Sparus aurata c5 – Complement C5

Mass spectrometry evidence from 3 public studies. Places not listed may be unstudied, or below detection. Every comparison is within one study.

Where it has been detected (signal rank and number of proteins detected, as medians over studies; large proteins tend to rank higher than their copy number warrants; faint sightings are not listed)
* liver | no. 370 of 1600 (1 study)
* skin mucus | no. 620 of 3000 (1 study)

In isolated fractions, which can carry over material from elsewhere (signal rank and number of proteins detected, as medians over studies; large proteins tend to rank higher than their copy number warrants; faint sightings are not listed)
* blood plasma, depleted of abundant proteins | no. 15 of 210 (1 study)
* blood plasma, depleted of abundant proteins (Sparus aurata with Sparicotyle chrysophrii) | no. 17 of 210 (1 study)